## RRM domain-containing protein (PLEOSDRAFT_1076728) in Pleurotus ostreatus [A0A067NKR4]

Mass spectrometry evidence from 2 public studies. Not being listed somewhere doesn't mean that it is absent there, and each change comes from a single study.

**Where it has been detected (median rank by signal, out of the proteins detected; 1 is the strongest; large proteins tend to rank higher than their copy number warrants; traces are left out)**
- cultured cells: no. 1300 of 3900 (1 study)

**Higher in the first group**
- xylose only vs glucose only as carbon source [Pleurotus ostreatus mycelium grown in submerged culture]: 2.2-fold (n=2)
- 30% glucose/70% xylose vs glucose only as carbon source [Pleurotus ostreatus mycelium grown in submerged culture]: 1.9-fold (n=2)